PC 17:1_16:0

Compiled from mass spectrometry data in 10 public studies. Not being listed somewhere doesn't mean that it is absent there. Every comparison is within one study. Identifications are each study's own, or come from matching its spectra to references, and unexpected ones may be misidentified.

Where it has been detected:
• skeletal muscle (Danio rerio) — 1 study
• superior frontal grey matter (Homo sapiens) — 1 study
• superior frontal white matter (Homo sapiens) — 1 study
• superior parietal grey matter (Homo sapiens) — 1 study
• superior parietal white matter (Homo sapiens) — 1 study
• A375 cells (Homo sapiens) — 1 study
• U2OS cells (Homo sapiens) — 1 study
• MIA PaCa-2 cells (Homo sapiens) — 1 study
• RCC4 cells (Homo sapiens) — 1 study
• dorsolateral prefrontal cortex (Homo sapiens) — 1 study
• liver (Mus musculus) — 1 study
• blood serum (Mus musculus) — 1 study
• CD8+ T cells (Mus musculus) — 1 study

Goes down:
• activated splenic naive CD8+ T cells from male C57BL/6J mice, cultured with anti-CD3, anti-CD28 and IL-2 for 24 h; G6pd knockout vs G6pd control: 2.4x (n=3)